Beta-2-syntrophin (SNTB2) in Homo sapiens (entries 1 to 253 of 760)

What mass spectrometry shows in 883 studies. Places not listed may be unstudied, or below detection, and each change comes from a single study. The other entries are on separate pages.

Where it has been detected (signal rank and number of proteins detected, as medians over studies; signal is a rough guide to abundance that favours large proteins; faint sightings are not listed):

- inner limiting membrane [#44 of 670 (1 study)]
- articular chondrocytes [#350 of 7200 (1 study)]
- epiretinal membrane [#150 of 1200 (1 study)]
- synovial membrane [#520 of 7000 (1 study)]
- intestine [#340 of 2600 (1 study)]
- iris [#380 of 2800 (1 study)]
- iPSC-derived retinal pigment epithelium [#620 of 7600 (1 study)]
- kidney endothelial cells [#680 of 8500 (1 study)]
- soleus muscle [#500 of 4700 (2 studies, 200 to 800)]
- brain endothelial cells [#680 of 8500 (1 study)]
- thoracic aorta [#610 of 6800 (1 study)]
- lung endothelial cells [#710 of 8500 (1 study)]
- cultured adipocytes [#610 of 6000 (1 study)]
- liver endothelial cells [#770 of 8400 (1 study)]
- blood outgrowth endothelial cells [#800 of 8300 (1 study)]
- endothelial colony forming cells [#820 of 8300 (1 study)]
- cholangiocytes [#780 of 7500 (1 study)]
- cardiac endothelial cells [#830 of 8400 (1 study)]
- cancer-associated fibroblasts [#770 of 6700 (2 studies, 740 to 800)]
- entorhinal cortex [#680 of 4800 (1 study)]
- MRC-5 cells (Homo sapiens with Simian adenovirus Y25 with Severe acute respiratory syndrome coronavirus 2) [#750 of 5900 (1 study)]
- kidney tubules [#700 of 5000 (1 study)]
- valve interstitial cells [#860 of 7600 (1 study)]
- skin tumor [#820 of 6500 (1 study)]
- mesangial cells [#850 of 6800 (1 study)]
- synovial fibroblasts [#790 of 6000 (1 study)]
- fibroblasts (Homo sapiens with Human betaherpesvirus 5) [#890 of 6900 (1 study)]
- trigeminal ganglion [#520 of 2300 (1 study)]
- ovary [#660 of 3600 (2 studies, 640 to 690)]
- left ventricle myocardium [#590 of 2800 (1 study)]
- craniopharyngioma [#680 of 3600 (1 study)]
- midbrain organoids [#900 of 6300 (1 study)]
- temporal artery [#740 of 4200 (1 study)]
- dermis [#590 of 2500 (2 studies, 450 to 720)]
- NCI-H292 cells [#910 of 6000 (1 study)]
- IMR-90 cells [#1000 of 7500 (1 study)]
- HFFF2 cells [#1000 of 6700 (1 study)]
- kidney tubulointerstitium [#1000 of 6800 (1 study)]
- aortic endothelial cells [#990 of 6100 (2 studies, 710 to 1300)]
- TIG-3 cells [#1000 of 6700 (1 study)]
- femoral artery [#770 of 3600 (1 study)]
- adipocytes [#780 of 3700 (2 studies, 410 to 1200)]
- aortic valve [#800 of 3800 (1 study)]
- urinary bladder [#870 of 4600 (1 study)]
- DKFZ-BT66 cells [#990 of 5700 (1 study)]
- fibroblasts (Homo sapiens with Murine respirovirus) [#1100 of 7300 (1 study)]
- EA.hy926 cells [#1200 of 7900 (2 studies, 850 to 1500)]
- subcutaneous adipose tissue [#740 of 3100 (4 studies, 290 to 1100)]
- fibroblasts [#1000 of 5700 (6 studies, 740 to 1500)]
- LNCaP cells [#1000 of 6000 (7 studies, 500 to 2300)]
- uterosacral ligament [#400 of 870 (1 study)]
- proximal tubular epithelial cells [#1100 of 6400 (1 study)]
- DKFZ-BT40 cells [#1000 of 5600 (1 study)]
- HUVEC [#1100 of 6000 (7 studies, 730 to 2200)]
- 2-cell embryo [#1100 of 6100 (1 study)]
- liver sinusoidal endothelial cells [#1100 of 6800 (1 study)]
- meninges [#770 of 3100 (1 study)]
- HFE145 cells [#690 of 2400 (1 study)]
- CA1 region of hippocampus [#1000 of 5300 (1 study)]
- Flp-In 293 cells [#1300 of 7700 (1 study)]
- visceral adipose tissue [#710 of 2400 (2 studies, 670 to 740)]
- left atrial appendage [#680 of 2200 (1 study)]
- retinal pigment epithelium [#1200 of 7100 (1 study)]
- osteoblasts [#1200 of 7100 (1 study)]
- mitral valve [#810 of 3000 (1 study)]
- HFFF-TERT fibroblasts [#1200 of 6900 (2 studies, 1200 to 1300)]
- VL-17A cells [#1200 of 6100 (1 study)]
- iPSC-derived midbrain progenitor cells [#1200 of 6700 (1 study)]
- HFFF-TERT fibroblasts (Homo sapiens with Vaccinia virus) [#1300 of 6900 (2 studies)]
- glomeruli [#940 of 3800 (2 studies, 880 to 1000)]
- umbilical vein endothelial cells [#1100 of 5600 (4 studies, 1000 to 2000)]
- BT40 cells [#1100 of 4600 (1 study)]
- breast [#1000 of 4200 (4 studies, 780 to 1400)]
- Flp-In T-REx 293 cells [#1400 of 8300 (1 study)]
- anterior lens capsule [#1200 of 5500 (1 study)]
- cartilage chondrocytes [#870 of 3100 (1 study)]
- N/TERT-1 keratinocytes [#1300 of 6900 (1 study)]
- pheochromocytoma cells [#960 of 3600 (1 study)]
- aortic smooth muscle cells [#1200 of 5300 (1 study)]
- bone marrow-derived mesenchymal stromal cells [#410 of 650 (1 study)]
- fibroblastic foci [#830 of 2700 (1 study)]
- occipital artery [#1100 of 4200 (1 study)]
- bone marrow mesenchymal stromal cells [#1100 of 4800 (2 studies, 840 to 1400)]
- cervical squamous cell carcinoma cells [#1300 of 6300 (1 study)]
- HFFF-TERT fibroblasts (Homo sapiens with Human betaherpesvirus 5) [#1400 of 7000 (2 studies, 880 to 1900)]
- dermal fibroblasts [#1200 of 5700 (9 studies, middle half 1200 to 1400)]
- decidua [#720 of 1900 (1 study)]
- gingival fibroblasts (Homo sapiens with Human alphaherpesvirus 1) [#1200 of 5200 (1 study)]
- brain microvascular endothelial cells [#1200 of 4900 (5 studies, 1000 to 1800)]
- nasal mucosa [#1000 of 4000 (1 study)]
- thyroid [#740 of 1900 (1 study)]
- hepatic stellate cells [#1400 of 6400 (1 study)]
- induced hepatocytes [#1300 of 5900 (1 study)]
- pericytes [#1400 of 6500 (1 study)]
- glomerulus [#740 of 1800 (4 studies, 620 to 1200)]
- glioma stem cells [#1400 of 7000 (3 studies, 1100 to 4500)]
- cartilage [#430 of 620 (1 study)]
- dermal microvascular endothelial cells [#1400 of 6700 (2 studies, 1100 to 1800)]
- exocrine pancreas [#1300 of 5800 (2 studies, 1100 to 1600)]
- thyroid gland [#1100 of 4100 (2 studies, 1100 to 1200)]
- HFF-1 cells [#1300 of 5400 (3 studies, 1000 to 2800)]
- tumor [#1400 of 6200 (1 study)]
- coronary artery endothelial cells [#1200 of 4800 (2 studies, 1200 to 1300)]
- foreskin fibroblasts [#1300 of 5100 (2 studies, 1100 to 1500)]
- astrocytes (Homo sapiens with Human immunodeficiency virus 1 with Severe acute respiratory syndrome coronavirus 2) [#1300 of 5600 (1 study)]
- prostate cancer organoids [#1500 of 7100 (1 study)]
- PEO1 cells [#1400 of 6300 (1 study)]
- HBLAK cells [#900 of 2400 (1 study)]
- colon submucosa/wall [#1000 of 3000 (1 study)]
- astrocytes (Homo sapiens with Severe acute respiratory syndrome coronavirus 2) [#1400 of 5600 (1 study)]
- olfactory neuroepithelial cells [#1000 of 2900 (1 study)]
- brown adipocytes [#1000 of 3100 (1 study)]
- hTERT RPE-1 cells [#1700 of 7800 (2 studies, 1200 to 2100)]
- meibomian gland carcinoma cells [#1200 of 3800 (1 study)]
- MFM223 and MDA-MB-231 cells [#1600 of 6900 (1 study)]
- adrenal gland [#1500 of 6300 (3 studies, 980 to 1800)]
- NCI-H2030 cells [#1400 of 5600 (2 studies, 1100 to 1800)]
- ovarian clear cell carcinoma cells [#1500 of 6100 (1 study)]
- skeletal muscle [#1000 of 3000 (9 studies, middle half 980 to 1500)]
- RCC4 cells [#1500 of 6300 (1 study)]
- pancreatic stroma [#860 of 2000 (1 study)]
- MRC-5 cells [#1300 of 4700 (2 studies, 700 to 2000)]
- pancreatic islets [#1500 of 5800 (2 studies, 1300 to 1700)]
- Caco-2 cells [#1400 of 5100 (2 studies, 1100 to 1600)]
- carotid atherosclerotic plaque [#1100 of 3000 (2 studies, 780 to 1400)]
- olfactory mucosa [#1100 of 3300 (1 study)]
- ARPE-19 cells [#1600 of 6600 (2 studies, 1500 to 1700)]
- U251 cells [#1500 of 5400 (3 studies, 990 to 1800)]
- OV81.2 cells [#1700 of 7200 (1 study)]
- A375R cells [#1500 of 5600 (1 study)]
- testis [#1200 of 3900 (2 studies, 560 to 1900)]
- LX-2 cells [#1700 of 7300 (2 studies, 910 to 2500)]
- BJ-5ta cells [#1600 of 6400 (1 study)]
- A549-hACE2 cells [#1700 of 6700 (1 study)]
- colorectal tumor [#1600 of 6100 (3 studies, 1000 to 2200)]
- breast tumor [#1400 of 4500 (4 studies, 850 to 2100)]
- SW1990 cells [#1700 of 7000 (1 study)]
- endothelial cells [#1400 of 4300 (1 study)]
- A549-hACE2 cells (Homo sapiens with Severe acute respiratory syndrome coronavirus 2) [#1700 of 6700 (1 study)]
- Tig120 fibroblasts [#1200 of 3500 (1 study)]
- 1321N1 cells [#2200 of 11000 (1 study)]
- appendix [#930 of 2000 (1 study)]
- Hs 578T cells [#1600 of 5600 (2 studies)]
- pancreatic neuroendocrine neoplasm [#1700 of 7000 (1 study)]
- myospheres [#1000 of 2500 (1 study)]
- kidney [#1200 of 3600 (6 studies, 570 to 1700)]
- dermal lymphatic endothelial cells [#1400 of 4600 (1 study)]
- exocrine pancreas parenchyma [#1000 of 2500 (1 study)]
- astrocytes [#1300 of 4000 (3 studies, 1100 to 2000)]
- SNU-387 cells [#1700 of 6300 (2 studies, 1600 to 1700)]
- SGBS preadipocytes [#1100 of 2600 (1 study)]
- Huh7 cells [#1800 of 7500 (8 studies, middle half 1700 to 2100)]
- HFF-1 cells (Homo sapiens with Human betaherpesvirus 5) [#1500 of 5100 (1 study)]
- 1BR3-hTERT cells [#1800 of 7400 (1 study)]
- dental pulp stem cells [#1400 of 4400 (1 study)]
- cardiac fibroblasts [#1400 of 3900 (1 study)]
- iPSC-derived endothelial cells [#1800 of 6700 (1 study)]
- QH cells [#1300 of 3500 (1 study)]
- A549 cells (Homo sapiens with Severe acute respiratory syndrome coronavirus 2) [#1700 of 6000 (2 studies, 1300 to 2100)]
- PC-3 cells [#1800 of 6400 (9 studies, middle half 1300 to 2000)]
- U-87 MG cells [#1900 of 7400 (3 studies, 1600 to 2100)]
- A431 cells [#2000 of 8000 (2 studies, 870 to 3100)]
- ovarian carcinoma [#1500 of 4400 (1 study)]
- KGN cells [#1400 of 4100 (3 studies, 1000 to 2300)]
- cancer cell lines [#1900 of 6900 (2 studies, 1800 to 2000)]
- pericytes (Homo sapiens with Human immunodeficiency virus 1 with Severe acute respiratory syndrome coronavirus 2) [#1800 of 6500 (1 study)]
- melanoma [#1900 of 7300 (3 studies, 1500 to 2200)]
- pericytes (Homo sapiens with Severe acute respiratory syndrome coronavirus 2) [#1800 of 6500 (1 study)]
- BT-20 cells [#1700 of 6000 (2 studies, 1700 to 1800)]
- prefrontal cortex [#2100 of 8500 (1 study)]
- esophagus [#1700 of 5800 (3 studies, 1500 to 1800)]
- SaOS-2 cells [#1700 of 5400 (2 studies, 1500 to 1900)]
- glioblastoma cells [#1900 of 6800 (4 studies, 1400 to 2000)]
- NCI-H1568 cells [#1900 of 7200 (1 study)]
- KM12SM cells [#1900 of 6700 (1 study)]
- lung [#1500 of 4000 (6 studies, 680 to 2400)]
- SK-MEL-28 cells [#2400 of 11000 (1 study)]
- lung microvascular endothelial cells [#1600 of 4600 (1 study)]
- VM-Cub-1 cells [#1100 of 2400 (1 study)]
- SW620 cells [#1900 of 6800 (3 studies, 1700 to 4700)]
- infrarenal aorta [#1100 of 2300 (1 study)]
- skin [#1400 of 3600 (8 studies, middle half 980 to 1700)]
- middle temporal gyrus [#1300 of 3200 (1 study)]
- AC16 cells [#1900 of 6500 (2 studies, 1800 to 2000)]
- pancreatic tumor stroma [#1000 of 1900 (1 study)]
- prostate [#1200 of 2500 (3 studies, 760 to 1300)]
- BT-549 cells [#2000 of 7000 (3 studies, 1200 to 2000)]
- heart left ventricle [#1700 of 5500 (3 studies, 1200 to 1800)]
- ovarian tumor [#2000 of 7300 (3 studies, 1700 to 2300)]
- colorectal adenoma [#1700 of 5200 (2 studies, 1500 to 2000)]
- pancreatic stellate cells [#1600 of 4200 (1 study)]
- lung adenocarcinoma cells [#2000 of 7100 (2 studies, 1000 to 3000)]
- skin fibroblasts [#1500 of 4100 (9 studies, middle half 1100 to 1800)]
- pancreatic tumor [#1700 of 5100 (4 studies, 1600 to 2200)]
- MelJuSo cells [#1700 of 5000 (2 studies, 1300 to 2200)]
- A673 cells [#1900 of 5900 (2 studies, 1600 to 2200)]
- JHOC-5 cells [#2000 of 6900 (2 studies, 1400 to 2700)]
- oral squamous cell carcinoma [#1700 of 4600 (1 study)]
- A549 cells (Homo sapiens with Human adenovirus C serotype 5) [#1900 of 5600 (1 study)]
- skeletal muscle myotubes [#1500 of 3400 (2 studies, 1300 to 1600)]
- left atrium [#1800 of 5300 (1 study)]
- heart [#1600 of 4200 (3 studies, 1300 to 2400)]
- iPSC-derived astrocytes [#2100 of 6800 (4 studies, 660 to 2400)]
- skeletal muscle fibers [#1200 of 2400 (4 studies, 880 to 1700)]
- left ventricle [#1800 of 5000 (5 studies, 1200 to 2300)]
- kidney tubular epithelial cells [#2400 of 9200 (1 study)]
- germinal vesicle oocytes [#2000 of 6000 (1 study)]
- HFFF2 cells (Homo sapiens with Human betaherpesvirus 5) [#2100 of 6800 (1 study)]
- pleura [#1900 of 5500 (1 study)]
- OVCAR-3 cells [#2400 of 8700 (2 studies, 2200 to 2500)]
- jejunal mucosa [#2100 of 6400 (1 study)]
- pancreas [#2000 of 6200 (3 studies, 840 to 2200)]
- HepG2 cells [#2000 of 6200 (19 studies, middle half 1700 to 2600)]
- RPE1 cells [#1700 of 4600 (3 studies, 1200 to 2300)]
- right atrium [#1900 of 5200 (2 studies, 1700 to 2000)]
- bone marrow mesenchymal stem cells [#1900 of 5500 (2 studies, 1700 to 2200)]
- prostate cancer cells [#2200 of 7100 (3 studies, 890 to 4600)]
- A375 cells [#2000 of 6000 (13 studies, middle half 1500 to 2100)]
- KM12C cells [#2100 of 6800 (1 study)]
- MIA PaCa-2 cells [#2000 of 6100 (7 studies, 1600 to 3300)]
- HT-1080 cells [#2100 of 6600 (4 studies, 1900 to 2500)]
- blood platelets [#1700 of 4100 (1 study)]
- PNT1A cells [#1900 of 5300 (1 study)]
- mature scar [#990 of 1400 (1 study)]
- LNCaP AI cells [#2200 of 6700 (1 study)]
- NCI-H838 cells [#1500 of 3100 (1 study)]
- MD55A3 cells [#2300 of 7700 (1 study)]
- muscle-tendon tissue [#1500 of 3000 (1 study)]
- osteosarcoma cells [#2200 of 7100 (1 study)]
- brain [#1900 of 4900 (4 studies, 1200 to 3000)]
- NCI-H1975 cells [#2000 of 5500 (2 studies, 1800 to 2200)]
- kidney cortex [#1800 of 4600 (2 studies, 1600 to 2000)]
- mesenchymal stem cells [#1800 of 4800 (4 studies, 1200 to 2100)]
- perirhinal cortex [#1900 of 4900 (1 study)]
- DU145 cells [#2100 of 6200 (2 studies, 1700 to 2500)]
- colon [#1800 of 4400 (7 studies, 1300 to 2200)]
- OV231 cells [#2300 of 7200 (1 study)]
- interventricular septum [#2000 of 5400 (1 study)]
- right atrial appendage [#1700 of 3900 (1 study)]
- SUM159PT cells [#2000 of 5600 (5 studies, 1200 to 2900)]
- A2780 cells [#2300 of 7300 (3 studies, 2100 to 2800)]
- HAP1 cells [#2300 of 7100 (11 studies, middle half 1800 to 2700)]
- QBI-293 cells [#2300 of 7000 (1 study)]
- RD cells [#2400 of 7700 (2 studies, 1900 to 2900)]
- OPM-2 cells [#2500 of 8100 (1 study)]
- cardiac microtissue [#1600 of 3300 (1 study)]
- LM2 cells [#2400 of 7400 (1 study)]
- sensorimotor cortex [#1600 of 3200 (1 study)]
- A549 cells [#2200 of 6500 (24 studies, middle half 2100 to 2900)]
- HCT-15 cells [#2000 of 5400 (1 study)]
- coronary artery smooth muscle cells [#1700 of 3600 (2 studies, 1500 to 1900)]
- SiHa cells (Homo sapiens with Human papillomavirus type 16) [#1800 of 3900 (1 study)]
- fibroblasts (Homo sapiens with human cytomegalovirus) [#2300 of 6600 (1 study)]